# Proteins in blebbisomes from mouse 4T1 breast cancer cells (1 to 253 of 6078)

Blebbisomes are very large extracellular vesicles that form from membrane blebs. They can contain organelles such as mitochondria. Here they were collected from the culture medium of 4T1 mouse mammary carcinoma cells.

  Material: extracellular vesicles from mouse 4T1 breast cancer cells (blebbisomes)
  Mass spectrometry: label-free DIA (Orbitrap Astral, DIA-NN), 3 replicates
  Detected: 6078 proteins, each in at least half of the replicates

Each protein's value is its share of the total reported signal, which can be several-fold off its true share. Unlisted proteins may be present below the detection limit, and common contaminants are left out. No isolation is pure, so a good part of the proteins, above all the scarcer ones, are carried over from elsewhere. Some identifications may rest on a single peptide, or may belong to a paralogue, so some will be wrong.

1. Actb Actin, cytoplasmic 1	51000 ppm, usual location: cytoplasm and cytoskeleton
2. Slc25a3 Solute carrier family 25 member 3	22000 ppm, usual location: mitochondrion
3. H4c1 Histone H4	16000 ppm, usual location: nucleus and chromosome
4. Slc25a5 ADP/ATP translocase 2	15000 ppm, usual location: mitochondrion and membrane
5. H2az1 Histone H2A.Z	13000 ppm, usual location: nucleus and chromosome
6. Atp5f1a ATP synthase F(1) complex subunit alpha, mitochondrial	9800 ppm, usual location: mitochondrion and cell membrane
7. Atp5f1b ATP synthase F(1) complex catalytic subunit beta, mitochondrial	9500 ppm, usual location: mitochondrion
8. Mdh2 Malate dehydrogenase, mitochondrial	9400 ppm, usual location: mitochondrion
9. Hspd1 60 kDa heat shock protein, mitochondrial	9000 ppm, usual location: mitochondrion
10. Hspa9 Stress-70 protein, mitochondrial	9000 ppm, usual location: mitochondrion and nucleus
11. Slc25a4 ADP/ATP translocase 1	8800 ppm, usual location: mitochondrion and membrane
12. Hspa5 Endoplasmic reticulum chaperone BiP	8400 ppm, usual location: endoplasmic reticulum and melanosome
13. Hsp90ab1 Heat shock protein HSP 90-beta	7500 ppm, usual location: cytoplasm and melanosome
14. Hspe1 10 kDa heat shock protein, mitochondrial	6700 ppm, usual location: mitochondrion
15. Vdac1 Non-selective voltage-gated ion channel VDAC1	6600 ppm, usual location: mitochondrion and cell membrane
16. Gnas Guanine nucleotide-binding protein G(s) subunit alpha isoforms XLas	6500 ppm, usual location: cell membrane and apical cell membrane
17. Atp1a1 Sodium/potassium-transporting ATPase subunit alpha-1	6200 ppm, usual location: cell membrane and basolateral cell membrane
18. Phb1 Prohibitin 1	6100 ppm, usual location: mitochondrion and nucleus
19. Msn Moesin	6000 ppm, usual location: cell membrane and cytoplasm
20. Cox4i1 Cytochrome c oxidase subunit 4 isoform 1, mitochondrial	5900 ppm, usual location: mitochondrion
21. Phb2 Prohibitin-2	5800 ppm, usual location: mitochondrion and cytoplasm
22. Aldh2 Aldehyde dehydrogenase, mitochondrial	5500 ppm, usual location: mitochondrion
23. Tuba1c Tubulin alpha-1C chain	5000 ppm, usual location: cytoplasm and cytoskeleton
24. Atp5mf ATP synthase F(0) complex subunit f, mitochondrial	4900 ppm, usual location: mitochondrion
25. Vdac2 Non-selective voltage-gated ion channel VDAC2	4600 ppm, usual location: mitochondrion and membrane
26. Itga3 Integrin alpha-3	4600 ppm, usual location: cell membrane and cell projection
27. Gapdh Glyceraldehyde-3-phosphate dehydrogenase	4300 ppm, usual location: cytoplasm and cytosol
28. Itgb1 Integrin beta-1	4100 ppm, usual location: cell membrane and cell projection
29. Tpm1 Tropomyosin alpha-1 chain	4100 ppm, usual location: cytoplasm and cytoskeleton
30. Lgals1 Galectin-1	4000 ppm, usual location: secreted and extracellular space
31. Vdac3 Non-selective voltage-gated ion channel VDAC3	3900 ppm, usual location: mitochondrion and membrane
32. Calr Calreticulin	3800 ppm, usual location: endoplasmic reticulum and cytoplasm
33. Atp5po ATP synthase peripheral stalk subunit OSCP, mitochondrial	3600 ppm, usual location: mitochondrion
34. Got2 Aspartate aminotransferase, mitochondrial	3600 ppm, usual location: mitochondrion and cell membrane
35. H2bc14 Histone H2B type 1-M	3600 ppm, usual location: nucleus and chromosome
36. Cfl1 Cofilin-1	3400 ppm, usual location: nucleus and cytoplasm
37. Shmt2 Serine hydroxymethyltransferase, mitochondrial	3400 ppm, usual location: mitochondrion and cytoplasm
38. Hspa8 Heat shock cognate 71 kDa protein	3400 ppm, usual location: cytoplasm and melanosome
39. Pdia3 Protein disulfide-isomerase A3	3400 ppm, usual location: endoplasmic reticulum and melanosome
40. Ywhaz 14-3-3 protein zeta/delta	3400 ppm, usual location: cytoplasm and melanosome
41. Slc3a2 Amino acid transporter heavy chain SLC3A2	3200 ppm, usual location: apical cell membrane and cell membrane
42. Cs Citrate synthase, mitochondrial	3200 ppm, usual location: mitochondrion
43. Dlst Dihydrolipoyllysine-residue succinyltransferase component of 2-oxoglutarate dehydrogenase complex, mitochondrial	3100 ppm, usual location: mitochondrion and nucleus
44. Gnb2 Guanine nucleotide-binding protein G(I)/G(S)/G(T) subunit beta-2	3100 ppm, usual location: cytoplasm and perinuclear region
45. Cox6c Cytochrome c oxidase subunit 6C	3100 ppm, usual location: mitochondrion
46. Ndufa4 Cytochrome c oxidase subunit NDUFA4	3000 ppm, usual location: mitochondrion
47. Cox5b Cytochrome c oxidase subunit 5B, mitochondrial	3000 ppm, usual location: mitochondrion
48. Hsp90b1 Endoplasmin	3000 ppm, usual location: endoplasmic reticulum and sarcoplasmic reticulum lumen
49. Myadm Myeloid-associated differentiation marker	2900 ppm, usual location: membrane
50. Pfn1 Profilin-1	2800 ppm, usual location: cytoplasm and cytoskeleton
51. Krt18 Keratin, type I cytoskeletal 18	2800 ppm, usual location: nucleus and cytoplasm
52. Mtco2 Cytochrome c oxidase subunit 2	2800 ppm, usual location: mitochondrion
53. Atp5pb ATP synthase peripheral stalk subunit b, mitochondrial	2700 ppm, usual location: mitochondrion
54. Ssr1 Translocon-associated protein subunit alpha	2700 ppm, usual location: endoplasmic reticulum
55. Eno1 Alpha-enolase	2700 ppm, usual location: cytoplasm and cell membrane
56. Eef1a1 Elongation factor 1-alpha 1	2600 ppm, usual location: cytoplasm and nucleus
57. Slc25a24 Mitochondrial adenyl nucleotide antiporter SLC25A24	2600 ppm, usual location: mitochondrion
58. Kif23 Kinesin-like protein KIF23	2600 ppm, usual location: nucleus and cytoplasm
59. Bsg Basigin	2500 ppm, usual location: cell membrane and photoreceptor inner segment
60. Rap1b Ras-related protein Rap-1b	2500 ppm, usual location: cell membrane and cytoplasm
61. Actn4 Alpha-actinin-4	2400 ppm, usual location: nucleus and cytoplasm
62. Tubb5 Tubulin beta-5 chain	2300 ppm, usual location: cytoplasm and cytoskeleton
63. Actn1 Alpha-actinin-1	2300 ppm, usual location: cytoplasm and cytoskeleton
64. Canx Calnexin	2200 ppm, usual location: endoplasmic reticulum and mitochondrion
65. Cyb5b Cytochrome b5 type B	2200 ppm, usual location: mitochondrion
66. Ppia Peptidyl-prolyl cis-trans isomerase A	2200 ppm, usual location: cytoplasm and secreted
67. Pkm Pyruvate kinase PKM	2200 ppm, usual location: cytoplasm and nucleus
68. Ak2 Adenylate kinase 2, mitochondrial	2100 ppm, usual location: mitochondrion
69. Myl6 Myosin light polypeptide 6	2100 ppm
70. Cyb5r3 NADH-cytochrome b5 reductase 3	2100 ppm, usual location: endoplasmic reticulum and mitochondrion
71. Gpd2 Glycerol-3-phosphate dehydrogenase, mitochondrial	2100 ppm, usual location: mitochondrion
72. Rpn1 Dolichyl-diphosphooligosaccharide--protein glycosyltransferase subunit 1	2000 ppm, usual location: endoplasmic reticulum
73. Atp1a3 Sodium/potassium-transporting ATPase subunit alpha-3	2000 ppm, usual location: cell membrane
74. Atp5f1c ATP synthase F(1) complex subunit gamma, mitochondrial	2000 ppm, usual location: mitochondrion
75. Krt8 Keratin, type II cytoskeletal 8	2000 ppm, usual location: cytoplasm and nucleus
76. Anxa2 Annexin A2	1900 ppm, usual location: secreted and extracellular space
77. Eef2 Elongation factor 2	1900 ppm, usual location: cytoplasm and nucleus
78. Mtch2 Mitochondrial carrier homolog 2	1900 ppm, usual location: mitochondrion
79. Ppib Peptidyl-prolyl cis-trans isomerase B	1900 ppm, usual location: endoplasmic reticulum and melanosome
80. Idh2 Isocitrate dehydrogenase [NADP], mitochondrial	1800 ppm, usual location: mitochondrion
81. Myof Myoferlin	1800 ppm, usual location: cell membrane and nucleus
82. Aco2 Aconitate hydratase, mitochondrial	1800 ppm, usual location: mitochondrion
83. Pdia6 Protein disulfide-isomerase A6	1800 ppm, usual location: endoplasmic reticulum and cell membrane
84. Rab8a Ras-related protein Rab-8A	1800 ppm, usual location: cell membrane and Golgi
85. Vim Vimentin	1800 ppm, usual location: cytoplasm and cytoskeleton
86. Atp5pd ATP synthase peripheral stalk subunit d, mitochondrial	1700 ppm, usual location: mitochondrion
87. Fam162a Protein FAM162A	1700 ppm, usual location: mitochondrion
88. Prdx1 Peroxiredoxin-1	1700 ppm, usual location: cytoplasm
89. Idh3a Isocitrate dehydrogenase [NAD] subunit alpha, mitochondrial	1700 ppm, usual location: mitochondrion
90. Cox7c Cytochrome c oxidase subunit 7C, mitochondrial	1700 ppm, usual location: mitochondrion
91. Rac1 Ras-related C3 botulinum toxin substrate 1	1700 ppm, usual location: cell membrane and melanosome
92. Anxa5 Annexin A5	1700 ppm
93. P4hb Protein disulfide-isomerase	1700 ppm, usual location: endoplasmic reticulum and melanosome
94. Atp1b3 Sodium/potassium-transporting ATPase subunit beta-3	1600 ppm, usual location: apical cell membrane and basolateral cell membrane
95. Slc16a1 Monocarboxylate transporter 1	1600 ppm, usual location: cell membrane and basolateral cell membrane
96. Glud1 Glutamate dehydrogenase 1, mitochondrial	1600 ppm, usual location: mitochondrion and endoplasmic reticulum
97. Hsp90aa1 Heat shock protein HSP 90-alpha	1600 ppm, usual location: nucleus and cytoplasm
98. Arf3 ADP-ribosylation factor 3	1600 ppm, usual location: Golgi and cytoplasm
99. Tufm Elongation factor Tu, mitochondrial	1600 ppm, usual location: mitochondrion
100. Flna Filamin-A	1600 ppm, usual location: cytoplasm and cell cortex
101. Aldoa Fructose-bisphosphate aldolase A	1500 ppm, usual location: cytoplasm and myofibril
102. Nme2 Nucleoside diphosphate kinase B	1500 ppm, usual location: cytoplasm and cell projection
103. Pdha1 Pyruvate dehydrogenase E1 component subunit alpha, somatic form, mitochondrial	1500 ppm, usual location: mitochondrion
104. Gna11 Guanine nucleotide-binding protein subunit alpha-11	1500 ppm, usual location: cell membrane and cytoplasm
105. Ldha L-lactate dehydrogenase A chain	1500 ppm, usual location: cytoplasm
106. Arpc3 Actin-related protein 2/3 complex subunit 3	1500 ppm, usual location: cytoplasm and cytoskeleton
107. Myh9 Myosin-9	1500 ppm, usual location: cytoplasm and cytoskeleton
108. Uqcrc1 Cytochrome b-c1 complex subunit 1, mitochondrial	1500 ppm, usual location: mitochondrion
109. Rtn4 Reticulon-4	1500 ppm, usual location: endoplasmic reticulum and cell membrane
110. Cycs Cytochrome c, somatic	1400 ppm, usual location: mitochondrion
111. Rpl10a Large ribosomal subunit protein uL1	1400 ppm, usual location: cytoplasm
112. Arpc4 Actin-related protein 2/3 complex subunit 4	1400 ppm, usual location: cytoplasm and cytoskeleton
113. Lamp1 Lysosome-associated membrane glycoprotein 1	1400 ppm, usual location: lysosome and endosome membrane
114. Tubb6 Tubulin beta-6 chain	1400 ppm, usual location: cytoplasm and cytoskeleton
115. Maoa Amine oxidase [flavin-containing] A	1400 ppm, usual location: mitochondrion
116. Myl12b Myosin regulatory light chain 12B	1300 ppm
117. Sfxn1 Sideroflexin-1	1300 ppm, usual location: mitochondrion
118. Rplp2 Large ribosomal subunit protein P2	1300 ppm
119. Gpa33 Cell surface A33 antigen	1300 ppm, usual location: membrane
120. Flnb Filamin-B	1300 ppm, usual location: cytoplasm and cell cortex
121. Ddost Dolichyl-diphosphooligosaccharide--protein glycosyltransferase 48 kDa subunit	1300 ppm, usual location: endoplasmic reticulum
122. Immt MICOS complex subunit Mic60	1300 ppm, usual location: mitochondrion
123. Prdx3 Thioredoxin-dependent peroxide reductase, mitochondrial	1300 ppm, usual location: mitochondrion and cytoplasm
124. Racgap1 Rac GTPase-activating protein 1	1300 ppm, usual location: nucleus and cytoplasm
125. Trap1 Heat shock protein 75 kDa, mitochondrial	1300 ppm, usual location: mitochondrion
126. C1qbp Complement component 1 Q subcomponent-binding protein, mitochondrial	1300 ppm, usual location: mitochondrion and nucleus
127. Wdr1 WD repeat-containing protein 1	1300 ppm, usual location: cytoplasm and cytoskeleton
128. Hsd17b10 3-hydroxyacyl-CoA dehydrogenase type-2	1200 ppm, usual location: mitochondrion
129. Mrpl12 Large ribosomal subunit protein bL12m	1200 ppm, usual location: mitochondrion
130. Tagln2 Transgelin-2	1200 ppm
131. Acat1 Acetyl-CoA acetyltransferase, mitochondrial	1200 ppm, usual location: mitochondrion
132. Calm1 Calmodulin-1	1200 ppm, usual location: cytoplasm and cytoskeleton
133. Clic1 Chloride intracellular channel protein 1	1200 ppm, usual location: nucleus and cytoplasm
134. Ywhae 14-3-3 protein epsilon	1200 ppm, usual location: nucleus and cytoplasm
135. Actbl2 Beta-actin-like protein 2	1200 ppm, usual location: cytoplasm and cytoskeleton
136. Cltc Clathrin heavy chain 1	1200 ppm, usual location: cytoplasmic vesicle membrane and membrane
137. Tomm40 Mitochondrial import receptor subunit TOM40 homolog	1200 ppm, usual location: mitochondrion
138. Tuba4a Tubulin alpha-4A chain	1200 ppm, usual location: cytoplasm and cytoskeleton
139. Dld Dihydrolipoyl dehydrogenase, mitochondrial	1200 ppm, usual location: mitochondrion and nucleus
140. Anxa1 Annexin A1	1200 ppm, usual location: nucleus and cytoplasm
141. Uqcrq Cytochrome b-c1 complex subunit 8	1100 ppm, usual location: mitochondrion
142. Iqgap1 Ras GTPase-activating-like protein IQGAP1	1100 ppm, usual location: cell membrane and nucleus
143. Samm50 Sorting and assembly machinery component 50 homolog	1100 ppm, usual location: mitochondrion and cytoplasm
144. Rps27a Ubiquitin-ribosomal protein eS31 fusion protein	1100 ppm, usual location: cytoplasm and nucleus
145. Mtatp8 ATP synthase F(0) complex subunit 8	1100 ppm, usual location: mitochondrion
146. Itga2 Integrin alpha-2	1100 ppm, usual location: membrane
147. Hadhb Trifunctional enzyme subunit beta, mitochondrial	1100 ppm, usual location: mitochondrion and endoplasmic reticulum
148. Atp6v0d1 V-type proton ATPase subunit d 1	1100 ppm, usual location: membrane and lysosome
149. Nnt NAD(P) transhydrogenase, mitochondrial	1100 ppm, usual location: mitochondrion
150. Ogdh 2-oxoglutarate dehydrogenase complex component E1	1100 ppm, usual location: mitochondrion and nucleus
151. Lcp1 Plastin-2	1100 ppm, usual location: cytoplasm and cytoskeleton
152. Acadl Long-chain specific acyl-CoA dehydrogenase, mitochondrial	1000 ppm, usual location: mitochondrion
153. Uqcrc2 Cytochrome b-c1 complex subunit 2, mitochondrial	1000 ppm, usual location: mitochondrion
154. Ywhag 14-3-3 protein gamma	1000 ppm, usual location: cytoplasm and cytosol
155. Arhgdia Rho GDP-dissociation inhibitor 1	1000 ppm, usual location: cytoplasm
156. Phgdh D-3-phosphoglycerate dehydrogenase	1000 ppm
157. Hadh Hydroxyacyl-coenzyme A dehydrogenase, mitochondrial	1000 ppm, usual location: mitochondrion and nucleus
158. Rps9 Small ribosomal subunit protein uS4	1000 ppm, usual location: cytoplasm and nucleus
159. Tpi1 Triosephosphate isomerase	990 ppm, usual location: cytoplasm
160. Atp1b1 Sodium/potassium-transporting ATPase subunit beta-1	990 ppm, usual location: cell membrane and apical cell membrane
161. Itgb4 Integrin beta-4	980 ppm, usual location: cell membrane and cell junction
162. Slc25a1 Tricarboxylate transport protein, mitochondrial	980 ppm, usual location: mitochondrion
163. Tfrc Transferrin receptor protein 1	970 ppm, usual location: cell membrane and melanosome
164. Mthfd1l Monofunctional C1-tetrahydrofolate synthase, mitochondrial	960 ppm, usual location: mitochondrion
165. Gnai2 Guanine nucleotide-binding protein G(i) subunit alpha-2	950 ppm, usual location: cytoplasm and cytoskeleton
166. Anxa3 Annexin A3	950 ppm
167. Eif4a1 Eukaryotic initiation factor 4A-I	950 ppm, usual location: cytoplasm and perinuclear region
168. Dad1 Dolichyl-diphosphooligosaccharide--protein glycosyltransferase subunit DAD1	950 ppm, usual location: endoplasmic reticulum
169. Tmed9 Transmembrane emp24 domain-containing protein 9	950 ppm, usual location: endoplasmic reticulum and Golgi
170. Acadm Medium-chain specific acyl-CoA dehydrogenase, mitochondrial	950 ppm, usual location: mitochondrion
171. Tmem109 Voltage-gated monoatomic cation channel TMEM109	950 ppm, usual location: nucleus and endoplasmic reticulum
172. Stt3a Dolichyl-diphosphooligosaccharide--protein glycosyltransferase subunit STT3A	950 ppm, usual location: endoplasmic reticulum
173. Rab7a Ras-related protein Rab-7a	950 ppm, usual location: cytoplasmic vesicle and phagosome membrane
174. Slc25a13 Electrogenic aspartate/glutamate antiporter SLC25A13, mitochondrial	940 ppm, usual location: mitochondrion
175. Acaa2 3-ketoacyl-CoA thiolase, mitochondrial	940 ppm, usual location: mitochondrion
176. Cxadr Coxsackievirus and adenovirus receptor homolog	940 ppm, usual location: cell membrane and basolateral cell membrane
177. Arl8b ADP-ribosylation factor-like protein 8B	930 ppm, usual location: late endosome membrane and lysosome
178. Prc1 Protein regulator of cytokinesis 1	920 ppm, usual location: nucleus and cytoplasm
179. Cdc42 Cell division control protein 42 homolog	920 ppm, usual location: cell membrane and midbody
180. Rps3 Small ribosomal subunit protein uS3	920 ppm, usual location: cytoplasm and nucleus
181. Epcam Epithelial cell adhesion molecule	920 ppm, usual location: lateral cell membrane and cell junction
182. Rps25 Small ribosomal subunit protein eS25	900 ppm, usual location: cytoplasm
183. Ghitm Growth hormone-inducible transmembrane protein	890 ppm, usual location: mitochondrion
184. Sdhb Succinate dehydrogenase [ubiquinone] iron-sulfur subunit, mitochondrial	890 ppm, usual location: mitochondrion
185. Rplp0 Large ribosomal subunit protein uL10	890 ppm, usual location: nucleus and cytoplasm
186. Ndufs3 NADH dehydrogenase [ubiquinone] iron-sulfur protein 3, mitochondrial	890 ppm, usual location: mitochondrion
187. Lrpprc Leucine-rich PPR motif-containing protein, mitochondrial	880 ppm, usual location: mitochondrion and nucleus
188. Cit Citron Rho-interacting kinase	880 ppm, usual location: cytoplasm
189. Actr3 Actin-related protein 3	880 ppm, usual location: cytoplasm and cytoskeleton
190. Mif Macrophage migration inhibitory factor	870 ppm, usual location: secreted and cytoplasm
191. Rpsa Small ribosomal subunit protein uS2	860 ppm, usual location: cell membrane and cytoplasm
192. Mfge8 Lactadherin	860 ppm, usual location: membrane and secreted
193. Tpm4 Tropomyosin alpha-4 chain	840 ppm, usual location: cytoplasm and cytoskeleton
194. H2-K1 H-2 class I histocompatibility antigen, K-D alpha chain	840 ppm, usual location: membrane
195. Ndufs1 NADH-ubiquinone oxidoreductase 75 kDa subunit, mitochondrial	840 ppm, usual location: mitochondrion
196. Ywhaq 14-3-3 protein theta	840 ppm, usual location: cytoplasm
197. S100a10 Protein S100-A10	840 ppm
198. Hsd17b12 Very-long-chain 3-oxoacyl-CoA reductase	840 ppm, usual location: endoplasmic reticulum
199. Eif5a Eukaryotic translation initiation factor 5A-1	830 ppm, usual location: cytoplasm and nucleus
200. Basp1 Brain acid soluble protein 1	830 ppm, usual location: cell membrane and cell projection
201. Gfm1 Elongation factor G, mitochondrial	820 ppm, usual location: mitochondrion
202. Pabpc1 Polyadenylate-binding protein 1	820 ppm, usual location: cytoplasm and stress granule
203. Rpn2 Dolichyl-diphosphooligosaccharide--protein glycosyltransferase subunit 2	810 ppm, usual location: endoplasmic reticulum
204. Ndufa13 NADH dehydrogenase [ubiquinone] 1 alpha subcomplex subunit 13	810 ppm, usual location: mitochondrion and nucleus
205. Acads Short-chain specific acyl-CoA dehydrogenase, mitochondrial	810 ppm, usual location: mitochondrion
206. Plscr3 Phospholipid scramblase 3	810 ppm, usual location: mitochondrion and nucleus
207. Krt7 Keratin, type II cytoskeletal 7	810 ppm
208. Slc25a11 Mitochondrial 2-oxoglutarate/malate carrier protein	810 ppm, usual location: mitochondrion
209. Arf6 ADP-ribosylation factor 6	810 ppm, usual location: cytoplasm and cytosol
210. Uqcrfs1 Cytochrome b-c1 complex subunit Rieske, mitochondrial	810 ppm, usual location: mitochondrion
211. Kpnb1 Importin subunit beta-1	800 ppm, usual location: cytoplasm and nucleus
212. Dstn Destrin	800 ppm
213. Eci1 Enoyl-CoA delta isomerase 1, mitochondrial	800 ppm, usual location: mitochondrion
214. Stoml2 Stomatin-like protein 2, mitochondrial	790 ppm, usual location: cell membrane and mitochondrion
215. Cldn3 Claudin-3	790 ppm, usual location: cell junction and tight junction
216. Slc1a5 Neutral amino acid transporter B(0)	790 ppm, usual location: cell membrane and melanosome
217. Ssr4 Translocon-associated protein subunit delta	790 ppm, usual location: endoplasmic reticulum
218. Hadha Trifunctional enzyme subunit alpha, mitochondrial	780 ppm, usual location: mitochondrion
219. Rhoa Transforming protein RhoA	780 ppm, usual location: cell membrane and cytoplasm
220. Tubb4b Tubulin beta-4B chain	780 ppm, usual location: cytoplasm and cytoskeleton
221. Pdhb Pyruvate dehydrogenase E1 component subunit beta, mitochondrial	760 ppm, usual location: mitochondrion
222. Atp5f1d ATP synthase F(1) complex subunit delta, mitochondrial	760 ppm, usual location: mitochondrion
223. Pycr2 Pyrroline-5-carboxylate reductase 2	760 ppm, usual location: cytoplasm and mitochondrion
224. Ap2s1 AP-2 complex subunit sigma	760 ppm, usual location: cell membrane and membrane
225. Ap2m1 AP-2 complex subunit mu	760 ppm, usual location: cell membrane and membrane
226. Uqcr10 Cytochrome b-c1 complex subunit 9	750 ppm, usual location: mitochondrion
227. Cd63 CD63 antigen	750 ppm, usual location: cell membrane and lysosome
228. Hm13 Signal peptide peptidase	750 ppm, usual location: endoplasmic reticulum and membrane
229. Plec Plectin	750 ppm, usual location: cytoplasm and cytoskeleton
230. Acot7 Cytosolic acyl coenzyme A thioester hydrolase	750 ppm, usual location: cytoplasm and cytosol
231. Ndufb5 NADH dehydrogenase [ubiquinone] 1 beta subcomplex subunit 5, mitochondrial	750 ppm, usual location: mitochondrion
232. Fh Fumarate hydratase, mitochondrial	750 ppm, usual location: mitochondrion and cytoplasm
233. Rpl22 Large ribosomal subunit protein eL22	750 ppm, usual location: cytoplasm
234. Gnb1 Guanine nucleotide-binding protein G(I)/G(S)/G(T) subunit beta-1	740 ppm
235. Sfxn3 Sideroflexin-3	740 ppm, usual location: mitochondrion
236. Atp5mk ATP synthase F(0) complex subunit k, mitochondrial	740 ppm, usual location: mitochondrion
237. Itga6 Integrin alpha-6	740 ppm, usual location: cell membrane
238. Sec61a1 Protein transport protein Sec61 subunit alpha isoform 1	730 ppm, usual location: endoplasmic reticulum
239. Arpc5 Actin-related protein 2/3 complex subunit 5	720 ppm, usual location: cytoplasm and cytoskeleton
240. Capzb F-actin-capping protein subunit beta	720 ppm, usual location: cytoplasm and cytoskeleton
241. Atp2b1 Plasma membrane calcium-transporting ATPase 1	720 ppm, usual location: cell membrane and basolateral cell membrane
242. Serpinh1 Serpin H1	720 ppm, usual location: endoplasmic reticulum
243. Ptgs2 Prostaglandin G/H synthase 2	710 ppm, usual location: microsome membrane and endoplasmic reticulum
244. Slco2a1 Solute carrier organic anion transporter family member 2A1	710 ppm, usual location: cell membrane and basal cell membrane
245. Ndufa3 NADH dehydrogenase [ubiquinone] 1 alpha subcomplex subunit 3	710 ppm, usual location: mitochondrion
246. Rps15a Small ribosomal subunit protein uS8	700 ppm, usual location: cytoplasm and nucleus
247. Grpel1 GrpE protein homolog 1, mitochondrial	700 ppm, usual location: mitochondrion
248. P10404 MLV-related proviral Env polyprotein	700 ppm, usual location: virion membrane and cell membrane
249. Ctsz Cathepsin Z	690 ppm, usual location: lysosome
250. Erp29 Endoplasmic reticulum resident protein 29	690 ppm, usual location: endoplasmic reticulum and melanosome
251. Eef1g Elongation factor 1-gamma	680 ppm
252. Endod1 Endonuclease domain-containing 1 protein	680 ppm, usual location: secreted
253. Mmp14 Matrix metalloproteinase-14	680 ppm, usual location: cell membrane and melanosome

Cytoplasmic actin is by far the most abundant protein. Many mitochondrial proteins follow closely: the phosphate carrier, ADP/ATP translocases, ATP synthase alpha and beta, HSP60, mortalin and prohibitins. This fits vesicles that carry whole mitochondria.